Rap guanine nucleotide exchange factor 2 (RAPGEF2), Homo sapiens [Q9Y4G8]

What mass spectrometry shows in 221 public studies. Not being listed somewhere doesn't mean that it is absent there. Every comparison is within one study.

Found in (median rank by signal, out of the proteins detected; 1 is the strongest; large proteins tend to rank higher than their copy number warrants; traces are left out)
RCC4 cells | rank 550 of 6300 (1 study)
prefrontal cortex | rank 780 of 8500 (1 study)
CA1 region of hippocampus | rank 700 of 5300 (1 study)
NCI-H929 cells | rank 980 of 8500 (1 study)
perirhinal cortex | rank 820 of 4900 (1 study)
entorhinal cortex | rank 830 of 4800 (1 study)
white matter | rank 850 of 4000 (2 studies, 700 to 990)
bone marrow mesenchymal stem cells | rank 950 of 4000 (1 study)
premotor cortex | rank 1000 of 3700 (1 study)
temporal cortex | rank 1200 of 4800 (2 studies, 720 to 1700)
hippocampus | rank 1200 of 4200 (3 studies, 760 to 1300)
motor cortex | rank 1000 of 3000 (1 study)
skin-derived mast cells | rank 1200 of 4100 (1 study)
cerebral cortex | rank 1500 of 5500 (5 studies, 960 to 1900)
blood | rank 1200 of 3400 (1 study)
middle temporal gyrus | rank 1200 of 3200 (1 study)
frontal cortex | rank 1300 of 3700 (3 studies, 890 to 1400)
occipital cortex | rank 1400 of 3800 (1 study)
sensorimotor cortex | rank 1300 of 3200 (1 study)
placenta barrier model | rank 2100 of 7000 (1 study)
parietal cortex | rank 1500 of 3700 (1 study)
temporal lobe | rank 1500 of 3800 (1 study)
dentate gyrus | rank 1800 of 4900 (1 study)
bone marrow reticulocytes | rank 1100 of 1700 (1 study)
blood platelets | rank 1600 of 3700 (2 studies, 1500 to 1800)
brain | rank 1900 of 4900 (4 studies, 1500 to 2800)
iPSC-derived neural cells | rank 2600 of 8300 (1 study)
dermal microvascular endothelial cells | rank 2300 of 6500 (1 study)
dorsolateral prefrontal cortex | rank 1600 of 2800 (1 study)
patient-derived tumoroids | rank 2500 of 6600 (1 study)
JJN-3 cells | rank 2900 of 8400 (1 study)
iPSC-derived neuronal cells | rank 2900 of 7600 (1 study)
induced neurons | rank 3100 of 8700 (2 studies, 3000 to 3200)
iPSC-derived cortical neurons | rank 2500 of 5500 (2 studies, 620 to 4300)
hTERT RPE-1 cells | rank 3000 of 7800 (2 studies, 2500 to 3500)
platelets | rank 2000 of 3500 (3 studies, 1400 to 2200)
cholangiocytes | rank 3000 of 7500 (1 study)
kidney organoids | rank 2300 of 4200 (1 study)
BT-20 cells | rank 3200 of 8100 (1 study)
adipose tissue mast cells | rank 2000 of 3000 (1 study)
dermal fibroblasts | rank 3100 of 7100 (2 studies, 2200 to 4000)
kidney tubular epithelial cells | rank 3600 of 9200 (1 study)
Ramos cells | rank 3100 of 6700 (2 studies, 2000 to 4100)
lentoid bodies | rank 3600 of 8700 (1 study)
CD34+ hematopoietic stem/progenitor cells | rank 3200 of 7000 (1 study)
endothelial colony forming cells | rank 3500 of 8300 (1 study)
D283 Med cells | rank 3800 of 9600 (1 study)
thoracic aorta | rank 3200 of 6800 (1 study)
A-498 cells | rank 3400 of 7400 (1 study)
HCCLM3 cells | rank 3000 of 5800 (1 study)
fibroblasts | rank 3500 of 7300 (1 study)
fibroblasts (Homo sapiens with Murine respirovirus) | rank 3500 of 7300 (1 study)
NALM-6 cells | rank 3700 of 8100 (1 study)
mesenchymal stem cells | rank 3500 of 6900 (2 studies, 2800 to 4200)
cortical organoids | rank 3000 of 4900 (3 studies, 1700 to 3100)
Hs 578T cells | rank 3200 of 5500 (1 study)
blood neutrophils | rank 2900 of 4500 (2 studies, 2700 to 3200)
Ewing sarcoma cells | rank 3800 of 7300 (1 study)
A375 cells | rank 4200 of 9000 (1 study)
Merkel cell carcinoma xenograft tumor (Homo sapiens with Mus musculus) | rank 4600 of 11000 (1 study)
HUVEC | rank 3900 of 7500 (4 studies, 3200 to 5300)
iPSC-derived dopaminergic neurons | rank 4200 of 8800 (1 study)
high-grade glioma | rank 3000 of 4600 (1 study)
liver | rank 3900 of 7500 (2 studies)
iPSC-derived endothelial cells | rank 3700 of 6700 (1 study)
iPSC-derived neurons | rank 3900 of 7500 (4 studies, 3100 to 4400)
HEK293 Flp-In cells | rank 4200 of 8400 (1 study)
midbrain organoids | rank 3600 of 6300 (1 study)
HFFF-TERT fibroblasts (Homo sapiens with human cytomegalovirus) | rank 3500 of 5800 (1 study)
OVCAR-8 cells | rank 3800 of 6600 (1 study)
soleus muscle | rank 3600 of 5800 (1 study)
hippocampal graft (Homo sapiens with Mus musculus) | rank 4200 of 7600 (1 study)
EA.hy926 cells | rank 4200 of 7900 (2 studies, 4000 to 4500)
Huh7 cells | rank 4700 of 9800 (3 studies, 4400 to 4800)
GSC456 glioblastoma stem cells | rank 4000 of 7000 (1 study)
LM2 cells | rank 4100 of 7100 (1 study)
A549 cells (Homo sapiens with Influenza A virus) | rank 4600 of 8800 (2 studies, 4100 to 5000)
induced pluripotent stem cells | rank 4400 of 8000 (5 studies, 4000 to 4600)
embryoid bodies | rank 4800 of 9500 (1 study)
Jurkat cells | rank 4600 of 8400 (2 studies, 4200 to 5000)
glioblastoma | rank 4600 of 8300 (2 studies, 3100 to 6000)
cerebral organoids | rank 4400 of 7500 (3 studies, 3500 to 4500)
heart left ventricle | rank 4200 of 6800 (2 studies, 3400 to 4900)
22Rv1 cells | rank 4400 of 7300 (1 study)
blood outgrowth endothelial cells | rank 4700 of 8300 (1 study)
embryonic stem cells | rank 4900 of 9000 (3 studies, 4300 to 6300)
cardiac endothelial cells | rank 4800 of 8400 (1 study)
bone marrow plasma cells | rank 4000 of 5900 (1 study)
medulloblastoma | rank 4600 of 7700 (2 studies, 4400 to 4800)
K562 cells | rank 4600 of 7700 (8 studies, middle half 3800 to 4800)
iPSC-derived macrophages | rank 5000 of 9100 (1 study)
bone marrow mesenchymal stromal cells | rank 4000 of 5800 (1 study)
valve interstitial cells | rank 4600 of 7600 (1 study)
articular chondrocytes | rank 4500 of 7200 (1 study)
medulloblastoma tumor | rank 4800 of 8300 (1 study)
peripheral blood mononuclear cells | rank 4200 of 6300 (1 study)
synovial fibroblasts | rank 4100 of 6000 (1 study)
melanoma cells | rank 4600 of 7400 (1 study)
HCT116 cells | rank 5100 of 9000 (3 studies, 4800 to 7100)
SaOS-2 cells | rank 4500 of 7000 (1 study)
MAST109 cells | rank 5000 of 8700 (1 study)
TT cells | rank 4900 of 8100 (1 study)
mesangial cells | rank 4500 of 6800 (1 study)
MD55A3 cells | rank 4800 of 7700 (1 study)
foreskin fibroblasts | rank 5200 of 9000 (1 study)
MDA-MB-231 cells | rank 4500 of 6800 (6 studies, 3000 to 5100)
MEG-01 cells | rank 4700 of 7300 (2 studies, 4300 to 5100)
metastatic pancreatic ductal adenocarcinoma tumor | rank 4600 of 7000 (1 study)
lymphoma cell lines | rank 5200 of 9100 (1 study)
iPSC-derived astrocytes | rank 4500 of 6900 (3 studies, 1400 to 4700)
1321N1 cells | rank 5800 of 11000 (1 study)
HMC3 cells | rank 5000 of 8200 (1 study)
PC-3 cells | rank 5300 of 9000 (1 study)
KCNR cells | rank 5200 of 8700 (1 study)
lung endothelial cells | rank 5200 of 8500 (1 study)
Mast97 cells | rank 5200 of 8700 (1 study)
liver endothelial cells | rank 5100 of 8400 (1 study)
aortic endothelial cells | rank 5200 of 8600 (1 study)
A549 cells | rank 5100 of 8100 (5 studies, 4200 to 5500)
kidney endothelial cells | rank 5300 of 8500 (1 study)
SH-SY5Y cells | rank 5500 of 9000 (6 studies, 4900 to 5800)
HT-1080 cells | rank 5200 of 8200 (1 study)
brain endothelial cells | rank 5300 of 8500 (1 study)
urothelial cells (Homo sapiens with BK polyomavirus) | rank 5000 of 7500 (1 study)
U2OS cells | rank 5200 of 8000 (3 studies, 4500 to 5200)
mobilized peripheral blood CD34+ cells | rank 5300 of 8300 (1 study)
HepG2 cells | rank 5600 of 8900 (2 studies, 5400 to 5700)
LNCaP cells | rank 5600 of 8800 (1 study)
lung | rank 5900 of 9800 (2 studies, 5300 to 6500)
iPSC-derived astrocytes (Homo sapiens with JC polyomavirus) | rank 5200 of 7600 (1 study)
urothelial cells | rank 5200 of 7500 (1 study)
HEK293 cells | rank 5700 of 8900 (4 studies, 4600 to 6100)
HAP1 cells | rank 5700 of 8300 (2 studies, 4900 to 6400)
SK-MEL-28 cells | rank 6500 of 11000 (1 study)
iPSC-derived cardiomyocytes | rank 5900 of 8800 (2 studies, 4500 to 7300)
PSN1 cells | rank 6200 of 8900 (1 study)
LS180 cells | rank 6900 of 11000 (1 study)

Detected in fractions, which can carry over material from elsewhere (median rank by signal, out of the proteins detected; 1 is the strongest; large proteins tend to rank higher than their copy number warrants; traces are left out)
angular gyrus, sarkosyl-insoluble fraction | rank 510 of 7500 (1 study)
cerebral cortex, synaptoneurosomes | rank 940 of 5400 (1 study)
angular gyrus, Sarkosyl-soluble fraction | rank 850 of 4000 (1 study)
brain, sarkosyl-insoluble fraction | rank 700 of 2500 (1 study)
plasma cells, cell surface | rank 980 of 3500 (1 study)

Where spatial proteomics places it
cytosol, including cytoskeleton | HCC827 cells, NCI-H322 cells
cytoplasm | liver
cytosol | SGBS preadipocytes
plasma membrane | iNeurons

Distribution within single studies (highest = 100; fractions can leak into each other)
HCC1569 cells 100, HCC1954 cells 46, HCC1937 cells 43, HCC70 cells 43, down to SK-BR-3 cells 28
P30-OHKUBO cells 100, SUP-B15 cells 78, Kasumi-9 cells 75, HAL-01 cells 54, down to COG-LL-332h cells 10
MOLT-13 cells 100, Kasumi-9 cells 93, SUP-B15 cells 77, MOLT-14 cells 74, down to CCRF-SB cells 26
HUVEC 100, iPSC-derived endothelial cells 93, induced pluripotent stem cells 29

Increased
human acute myeloid leukaemia cells; TGS1 knockdown vs control shRNA: 1.9-fold (n=3)
human ASC/TERT1 adipose-derived mesenchymal stem cells carrying a control shRNA vector; osteogenic induction for 14 days vs growth medium (day 0), control shRNA cells: 2.1-fold (n=3)
human cerebral organoids derived from stem cells; day 43 vs day 0 of differentiation: 1.4-fold (n=4)
human cerebral organoids derived from stem cells; day 70 vs day 0 of differentiation: 1.8-fold (n=4)
human cerebral organoids derived from stem cells; day 120 vs day 0 of differentiation: 1.8-fold (n=4)
10-week cortical organoids differentiated from human induced pluripotent stem cells vs human induced pluripotent stem cells (UCLiOO017-A-1 line); cortical organoids (IDMA medium) vs undifferentiated iPSCs: 30-fold (n=3)
10-week cortical organoids differentiated from human induced pluripotent stem cells vs human induced pluripotent stem cells (UCLiOO017-A-1 line); cortical organoids (BrainPhys medium) vs undifferentiated iPSCs: 9.6-fold (n=3)
human neural stem cells differentiated in culture for 14 days vs human neural stem cells in culture; 14 days of differentiation (PBS) vs undifferentiated: 1.7-fold (n=3)
FACS-sorted erythroid cells from in vitro differentiation of human CD34+ hematopoietic stem and progenitor cells; orthochromatic stage vs polychromatophilic stage: 1.7-fold (n=4)
human HCT116 cells with auxin-inducible degron-tagged UPF1; auxin-induced UPF1 depletion (15 h) vs DMSO: 1.7-fold (n=5)
human HEK293T cells; cysteine-free vs cysteine-containing medium, LRRC58 siRNA: 4.6-fold (n=3)
proliferative early-passage human IMR90 lung fibroblasts; DMAG-17 (3 days) vs untreated: 1.8-fold (n=3)
human iPSC-derived cells carrying doxycycline-inducible NGN2, cultured feeder-free; day 7 of neuronal induction vs undifferentiated iPSCs: 2.4-fold (n=3)
human iPSC-derived cells carrying doxycycline-inducible NGN2, cultured feeder-free; day 14 of neuronal induction vs undifferentiated iPSCs: 2.9-fold (n=3)
human iPSC-derived endothelial cells vs human induced pluripotent stem cells; iPSC-derived endothelial cells (day 21) vs undifferentiated iPSCs: 3.3-fold (n=3)
human KOLF2.1J iPSCs differentiated into neurons in culture; day 21 of neuronal differentiation vs undifferentiated iPSCs: 2-fold (n=5)
human KOLF2.1J iPSCs differentiated into neurons in culture; day 28 of neuronal differentiation vs undifferentiated iPSCs: 1.8-fold (n=5)
human Ff-I01 iPSCs differentiated into hepatocyte-like cells in 2D culture; day 4 of differentiation vs day 0 iPSCs: 1.4-fold (n=2)
human Ff-I01 iPSCs differentiated into hepatocyte-like cells in 2D culture; day 11 of differentiation vs day 0 iPSCs: 1.4-fold (n=3)
human Ff-I01 iPSCs differentiated into hepatocyte-like cells in 2D culture; day 13 of differentiation vs day 0 iPSCs: 1.6-fold (n=3)
human K029A melanoma cells; chronic BRAF-inhibitor resistant vs parental, both DMSO-treated: 1.9-fold (n=3)
human LUHMES cells differentiated towards neurons in culture; day 15 of differentiation vs day 0, wild type: quantified only in WT day 15 (n=3)
human MDA-MB-231 breast cancer cells; palbociclib (7 days) vs DMSO, in serum-containing medium: 1.8-fold (n=2)
human MDA-MB-231 breast cancer cells; palbociclib (7 days) vs DMSO, serum-free medium for the last 24 h: 1.5-fold (n=3)
human MDA-MB-231 triple-negative breast cancer cells; radioresistant vs parental (radiosensitive): 5.7-fold (n=3)
human OCI-Ly18 diffuse large B cell lymphoma cells; DOT1L inhibitor plus EZH2 inhibitor vs DMSO: 2-fold (n=4)
human OCI-Ly8 diffuse large B cell lymphoma cells; DOT1L inhibitor plus EZH2 inhibitor vs DMSO: 1.7-fold (n=4)
neurons differentiated from human pluripotent stem cells; fragile X syndrome vs control: quantified only in FXS (n=4)
human ReNcell neural stem cells differentiated into neurons; day 3 vs day 0 of neuronal induction, 2D culture: 1.8-fold (n=2)
human ReNcell neural stem cells differentiated into neurons; day 8 vs day 0 of neuronal induction, 2D culture: 2.2-fold (n=2)
human ReNcell neural stem cells differentiated into neurons; day 18 vs day 0 of neuronal induction, 2D culture: 1.9-fold (n=2)
human ReNcell neural stem cells differentiated into neurons; day 3 vs day 0 of neuronal induction, 3D culture: 1.4-fold (n=2); this study has 2 more such comparisons
in vitro differentiated human SGBS adipocytes; 10 µM TBBPA vs DMSO (8 days): 1.8-fold (n=4)
in vitro differentiated human SGBS adipocytes; 10 µM TCBPA vs DMSO (8 days): 1.6-fold (n=4)
human SH-SY5Y neuroblastoma cells; differentiation for 10 days vs undifferentiated, wild type: 1.6-fold (n=3)
human SU-DHL-6 diffuse large B cell lymphoma cells; EZH2 inhibitor vs DMSO: 1.7-fold (n=4)
human SU-DHL-6 diffuse large B cell lymphoma cells; DOT1L inhibitor plus EZH2 inhibitor vs DMSO: 2-fold (n=4)

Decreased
primary B cells isolated from human peripheral blood and cultured; EBV infection (4 days) vs uninfected: 1.7-fold (n=3)
primary B cells isolated from human peripheral blood and cultured; EBV infection (7 days) vs uninfected: 1.4-fold (n=3)
brain tissue from human donors; c9+FTLD-TDP vs healthy control: 2-fold (n=10)
brain organoids derived from human induced pluripotent stem cells; prototypic OROV BeAn infection vs mock: 1.6-fold (n=3)
cultured human cells (FamC set); Torin plus ATR inhibitor vs Torin alone: 1.3-fold (n=4)
adipocytes differentiated in culture from stromal vascular fraction cells of human subcutaneous adipose tissue; rosiglitazone vs solvent control: quantified only in solvent (n=7)
frontal cortex tissue homogenates from human donors; cerebral amyloid angiopathy vs non-demented controls (Braak 0-3): 1.6-fold (n=5)
human HEK293T cells; NDUFB10 knockout vs wild type: 1.8-fold (n=3)
human Huh7 hepatoma cells; MERS-CoV infection (24 h) vs mock: 1.3-fold (n=3)
human induced pluripotent stem cells 201B7 vs human dermal fibroblasts HDF1388 in culture; iPSC 201B7 vs parental dermal fibroblasts: 3-fold (n=3)
human NGN3-inducible iPSC-derived neurons (NGN3m line) differentiated in culture; day 1 vs day 0 of doxycycline-induced NGN3 differentiation: 1.8-fold (n=3)
human MM.1S multiple myeloma cells; E14 (1 µM, 18 h) vs DMSO: 2.2-fold (n=4)
pancreatic cells differentiated in vitro from human embryonic stem cell line HUES8; day 59 duct-like organoids vs day 13 pancreatic progenitors: 1.3-fold (n=3)
human RPE1 cells arrested in G1 with palbociclib; palbociclib alone (enlarged) vs palbociclib plus Torin1 for 6 days: 1.3-fold (n=3)
human SEM B-cell acute lymphoblastic leukemia cells carrying an auxin-inducible degron on CTCF; CTCF degradation by IAA (48 h) vs untreated: 1.3-fold (n=3)
in vitro differentiated human SGBS adipocytes; rosiglitazone vs DMSO (8 days): 1.8-fold (n=3)
human SKOV3-IP1 ovarian cancer cells; 500 nM decitabine vs untreated: quantified only in control (n=3)
PMA-differentiated human THP-1 macrophages; MVA infection (12 h) vs mock-infected (12 h): 1.7-fold (n=2)
PMA-differentiated human THP-1 macrophages; MVA infection with cytosine arabinoside (12 h) vs mock-infected (12 h): 1.8-fold (n=2)

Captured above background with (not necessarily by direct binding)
PhastID proximity-labeling streptavidin pull-downs from human A549 cells; KRAS G12V PhastID pull-down vs no-bait control: quantified only in KRAS G12V bait (n=3)
anti-FLAG pull-downs from human HEK Flp-In T-REx 293 cells; N-terminally FLAG-HA-tagged FAM98B pull-down vs parental cells without construct: 2.1-fold (n=3)
anti-FLAG pull-downs from human umbilical vein endothelial cells (HUVECs) transduced with adenovirus; FLAG-YAP S127A pull-down vs GFP control pull-down: quantified only in YAP bait (n=3)
streptavidin BioID pull-downs from human LX-2 hepatic stellate cells; BirA-YAP pull-down vs BirA empty: quantified only in BirA-YAP (n=3)
streptavidin BioID pull-downs from human LX-2 hepatic stellate cells; BirA-TAZ pull-down vs BirA empty: quantified only in BirA-TAZ (n=3)

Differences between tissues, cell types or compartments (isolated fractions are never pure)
extracellular vesicles isolated by density gradient from postmortem brain tissue of individuals with Alzheimer's disease; density fraction 4 (endo-lysosomal-enriched EVs) vs fraction 1 (plasma membrane-enriched EVs): 2-fold higher (n=8)
Homo sapiens CD4+ T cells; membrane/organelle fraction vs cytosol, resting cells: 2.3-fold lower (n=3)
Homo sapiens; HUVECs vs iPSCs: 3.4-fold higher (n=3)
extracellular vesicles from conditioned medium of human Jurkat cells; 100,000 g pellet vs 10,000 g pellet: 2.1-fold higher (n=3)

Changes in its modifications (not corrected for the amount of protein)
S1022 phosphorylation (Q9Y4G8): human cardiac myocytes (HCM) in culture; 10% serum (10 min) vs untreated: 2-fold lower (n=4)
S1022 phosphorylation (Q9Y4G8): human HaCaT cells; 10% serum (10 min) vs untreated: 1.5-fold lower (n=4)
S1022 phosphorylation (Q9Y4G8): human ML-1 cells; 10% serum (10 min) vs untreated: 1.8-fold lower (n=4)
S1022 phosphorylation (Q9Y4G8): human retinal pigment epithelial cells; USP7 inhibitor (4 h) vs untreated: 1.4-fold lower (n=2)
S1022 phosphorylation (Q9Y4G8): differentiated human SGBS adipocytes at day 12 vs human SGBS preadipocytes; differentiated adipocytes (solvent) vs preadipocytes: 1.7-fold higher (n=4)
S1022 phosphorylation (Q9Y4G8): human skin-derived mast cells cultured from skin; SCF (8 min) vs untreated: 2-fold lower (n=3)
S1022 phosphorylation (Q9Y4G8): human skin-derived mast cells cultured from skin; SCF (30 min) vs untreated: 2.6-fold lower (n=3)
S1022 phosphorylation (Q9Y4G8): human skin-derived mast cells cultured from foreskin tissue; SCF (8 min) vs untreated: 2-fold lower (n=3)
S1022 phosphorylation (Q9Y4G8): human skin-derived mast cells cultured from foreskin tissue; SCF (30 min) vs untreated: 2.6-fold lower (n=3)
S1022 phosphorylation (Q9Y4G8): human pluripotent stem cells differentiating into cerebral organoids; 4 days vs 0 min of differentiation: 1.5-fold higher (n=4)
S1022 phosphorylation (Q9Y4G8): human pluripotent stem cells differentiating into cerebral organoids; 8 days vs 0 min of differentiation: 1.6-fold higher (n=4)
S1022 phosphorylation (Q9Y4G8): human U251 glioblastoma cells; 10 µM ALGERNON (72 h) vs untreated: 1.8-fold lower (n=4)
S1080 phosphorylation (Q9Y4G8): washed blood platelets from healthy adult volunteers; CRP-XL (10 µg/ml, 5 min) vs resting: 2.9-fold lower (n=5)
S1080 phosphorylation (Q9Y4G8): human cardiac myocytes (HCM) in culture; 10% serum (10 min) vs untreated: 1.7-fold lower (n=4)
S1080 phosphorylation (Q9Y4G8): FACS-sorted erythroid cells from in vitro differentiation of human CD34+ hematopoietic stem and progenitor cells; orthochromatic stage vs polychromatophilic stage: 2.9-fold higher (n=4)
S1080 phosphorylation (Q9Y4G8): human ML-1 cells; 10% serum (10 min) vs untreated: 1.6-fold lower (n=4)
S1080 phosphorylation (Q9Y4G8): human RPE-1 retinal pigment epithelial cells; kinase-dead DYRK1A(K188R)-SFB vs wild-type DYRK1A-SFB overexpression: 1.4-fold higher (n=4)
S1089 phosphorylation (Q9Y4G8): human BT-474 cells; 10% serum (10 min) vs untreated: 2.5-fold lower (n=4)
S1095 phosphorylation (Q9Y4G8): human cardiac myocytes (HCM) in culture; 10% serum (10 min) vs untreated: 1.9-fold lower (n=4)
S1095 phosphorylation (Q9Y4G8): human skin-derived mast cells cultured from skin; SCF (8 min) vs untreated: 3.1-fold lower (n=3)
S1116 phosphorylation (Q9Y4G8): human BT-474 cells; 10% serum (10 min) vs untreated: 4.9-fold lower (n=4)
S1116 phosphorylation (Q9Y4G8): human cardiac myocytes (HCM) in culture; 10% serum (10 min) vs untreated: 2.9-fold lower (n=4)
S1116 phosphorylation (Q9Y4G8): human ML-1 cells; 10% serum (10 min) vs untreated: 3.8-fold lower (n=4)
S1120 phosphorylation (Q9Y4G8): human skin-derived mast cells cultured from skin; SCF (30 min) vs untreated: 2.2-fold lower (n=3)
S1120 phosphorylation (Q9Y4G8): human skin-derived mast cells cultured from foreskin tissue; SCF (30 min) vs untreated: 2.2-fold lower (n=3)
S1120 phosphorylation (Q9Y4G8): orthotopic xenograft tumours of human HPAF-II pancreatic cancer cells in NSG mice; ETC-159 (56 h) vs vehicle: 1.6-fold higher (n=5)
S1159 phosphorylation (Q9Y4G8): human BT-474 cells; 10% serum (10 min) vs untreated: 1.9-fold lower (n=4)
S1159 phosphorylation (Q9Y4G8): human skin-derived mast cells cultured from skin; SCF (8 min) vs untreated: quantified only in SCF 8 min (n=3)
S1176 phosphorylation (Q9Y4G8): washed blood platelets from healthy adult volunteers; CRP-XL (10 µg/ml, 5 min) vs resting: 1.8-fold higher (n=5)
S1176 phosphorylation (Q9Y4G8): human cardiac myocytes (HCM) in culture; 10% serum (10 min) vs untreated: 1.6-fold higher (n=4)
S1176 phosphorylation (Q9Y4G8): human DLD-1 cells; 10% serum (10 min) vs untreated: 2.6-fold higher (n=4)
S1176 phosphorylation (Q9Y4G8): human HaCaT cells; 10% serum (10 min) vs untreated: 3.5-fold higher (n=4)
S1176 phosphorylation (Q9Y4G8): human HepG2 cells; 10% serum (10 min) vs untreated: 1.6-fold higher (n=4)
S1176 phosphorylation (Q9Y4G8): human ML-1 cells; 10% serum (10 min) vs untreated: 2-fold higher (n=4)
S1201 phosphorylation (Q9Y4G8): human ML-1 cells; 10% serum (10 min) vs untreated: 2.7-fold higher (n=4)
S1225 phosphorylation (Q9Y4G8): FACS-sorted erythroid cells from in vitro differentiation of human CD34+ hematopoietic stem and progenitor cells; orthochromatic stage vs polychromatophilic stage: 4.3-fold higher (n=4)
S1248 phosphorylation (Q9Y4G8): human cardiac myocytes (HCM) in culture; 10% serum (10 min) vs untreated: 6.7-fold higher (n=4)
S1316 phosphorylation (Q9Y4G8): human retinal pigment epithelial cells; okadaic acid vs untreated: 3.7-fold higher (n=3)
S1316 phosphorylation (Q9Y4G8): human skin-derived mast cells cultured from skin; SCF (8 min) vs untreated: 4.2-fold higher (n=3)
S1316 phosphorylation (Q9Y4G8): human skin-derived mast cells cultured from skin; SCF (30 min) vs untreated: 5.1-fold higher (n=3)
S1316 phosphorylation (Q9Y4G8): human skin-derived mast cells cultured from foreskin tissue; SCF (8 min) vs untreated: 4.2-fold higher (n=3)
S1316 phosphorylation (Q9Y4G8): human skin-derived mast cells cultured from foreskin tissue; SCF (30 min) vs untreated: 5.1-fold higher (n=3)
S1325 phosphorylation (Q9Y4G8): washed blood platelets from healthy adult volunteers; CRP-XL (10 µg/ml, 5 min) vs resting: 2.5-fold higher (n=5)
S1487 phosphorylation (Q9Y4G8): washed blood platelets from healthy adult volunteers; CRP-XL (10 µg/ml, 5 min) vs resting: 1.8-fold higher (n=5)
S41 phosphorylation (H0Y8T6): human skin-derived mast cells cultured from skin; SCF (8 min) vs untreated: quantified only in SCF 8 min (n=3)
S44 phosphorylation (H0Y8T6): human OVCAR5 ovarian cancer cells; cisplatin for 24 h vs untreated, V5 control cells: 2.1-fold higher (n=4)
S501 phosphorylation (Q9Y4G8): human BT-474 cells; 10% serum (10 min) vs untreated: 3.7-fold lower (n=4)
S501 phosphorylation (Q9Y4G8): human cardiac myocytes (HCM) in culture; 10% serum (10 min) vs untreated: 2.1-fold lower (n=4)
S501 phosphorylation (Q9Y4G8): human skin-derived mast cells cultured from skin; SCF (8 min) vs untreated: 4.6-fold higher (n=3)
S501 phosphorylation (Q9Y4G8): human skin-derived mast cells cultured from skin; SCF (30 min) vs untreated: 6-fold higher (n=3)
S501 phosphorylation (Q9Y4G8): human skin-derived mast cells cultured from foreskin tissue; SCF (8 min) vs untreated: 4.6-fold higher (n=3)
S501 phosphorylation (Q9Y4G8): human skin-derived mast cells cultured from foreskin tissue; SCF (30 min) vs untreated: 6-fold higher (n=3)
S579 phosphorylation (Q9Y4G8): differentiated human SGBS adipocytes at day 12; 2 µM rosiglitazone vs solvent control: 2.5-fold lower (n=4)
S585 phosphorylation (Q9Y4G8): human cardiac myocytes (HCM) in culture; 10% serum (10 min) vs untreated: 2-fold lower (n=4)
S585 phosphorylation (Q9Y4G8): human DLD-1 cells; 10% serum (10 min) vs untreated: 1.6-fold lower (n=4)
S585 phosphorylation (Q9Y4G8): human HaCaT cells; 10% serum (10 min) vs untreated: 120-fold lower (n=4)
S930 phosphorylation (Q9Y4G8): human ML-1 cells; 10% serum (10 min) vs untreated: 3.3-fold lower (n=4)
S930 phosphorylation (Q9Y4G8): human RPE1 epithelial cells; DYRK1B-SFB overexpression (doxycycline, 36 h) vs DYRK1B control line: 1.5-fold higher (n=2)
S930 phosphorylation (Q9Y4G8): differentiated human SGBS adipocytes at day 12; 2 µM rosiglitazone vs solvent control: 2.3-fold higher (n=4)
S935 phosphorylation (Q9Y4G8): human skin-derived mast cells cultured from skin; SCF (8 min) vs untreated: 9.6-fold higher (n=3)
S935 phosphorylation (Q9Y4G8): human skin-derived mast cells cultured from skin; SCF (30 min) vs untreated: 8.5-fold higher (n=3)
S935 phosphorylation (Q9Y4G8): human skin-derived mast cells cultured from foreskin tissue; SCF (8 min) vs untreated: 9.6-fold higher (n=3)
S935 phosphorylation (Q9Y4G8): human skin-derived mast cells cultured from foreskin tissue; SCF (30 min) vs untreated: 8.5-fold higher (n=3)
S959 phosphorylation (Q9Y4G8): human RPE1 epithelial cells; DYRK1B-SFB overexpression (doxycycline, 36 h) vs DYRK1B control line: 1.4-fold higher (n=2)
S959 and/or S960 phosphorylation (Q9Y4G8): differentiated human SGBS adipocytes at day 12 vs human SGBS preadipocytes; differentiated adipocytes (solvent) vs preadipocytes: 2.8-fold higher (n=4)
S960 phosphorylation (Q9Y4G8): human cardiac myocytes (HCM) in culture; 10% serum (10 min) vs untreated: 3-fold higher (n=4)
S960 phosphorylation (Q9Y4G8): FACS-sorted erythroid cells from in vitro differentiation of human CD34+ hematopoietic stem and progenitor cells; orthochromatic stage vs polychromatophilic stage: 3.3-fold higher (n=4)
S960 phosphorylation (Q9Y4G8): human ML-1 cells; 10% serum (10 min) vs untreated: 1.8-fold higher (n=4)
S960 phosphorylation (Q9Y4G8): human RPE-1 retinal pigment epithelial cells; DYRK1A(WT)-SFB overexpression vs parental: 1.4-fold higher (n=4)
S960 phosphorylation (Q9Y4G8): human RPE-1 retinal pigment epithelial cells; kinase-dead DYRK1A(K188R)-SFB vs wild-type DYRK1A-SFB overexpression: 1.6-fold lower (n=4)
S960 phosphorylation (Q9Y4G8): human skin-derived mast cells cultured from skin; SCF (8 min) vs untreated: 3.3-fold higher (n=3)
S960 phosphorylation (Q9Y4G8): human skin-derived mast cells cultured from skin; SCF (30 min) vs untreated: 3.5-fold higher (n=3)
S960 phosphorylation (Q9Y4G8): human skin-derived mast cells cultured from foreskin tissue; SCF (8 min) vs untreated: 3.3-fold higher (n=3)
S960 phosphorylation (Q9Y4G8): human skin-derived mast cells cultured from foreskin tissue; SCF (30 min) vs untreated: 3.5-fold higher (n=3)
S960 phosphorylation (Q9Y4G8): human pluripotent stem cells differentiating into cerebral organoids; 4 days vs 0 min of differentiation: 1.5-fold higher (n=4)
S960 phosphorylation (Q9Y4G8): human pluripotent stem cells differentiating into cerebral organoids; 8 days vs 0 min of differentiation: 1.5-fold higher (n=4)
S960 phosphorylation (Q9Y4G8): human T24 bladder cancer cells; hypoxia and glucose deprivation vs normoxia and glucose-replete: 2.9-fold lower (n=3)
T1119 phosphorylation (Q9Y4G8): washed blood platelets from healthy adult volunteers; CRP-XL (10 µg/ml, 5 min) vs resting: 1.3-fold lower (n=5)
T1402 phosphorylation (Q9Y4G8): human ML-1 cells; 10% serum (10 min) vs untreated: 12-fold higher (n=4)
Y500 phosphorylation (Q9Y4G8): washed blood platelets from healthy adult volunteers; CRP-XL (10 µg/ml, 5 min) vs resting: 1.9-fold higher (n=5)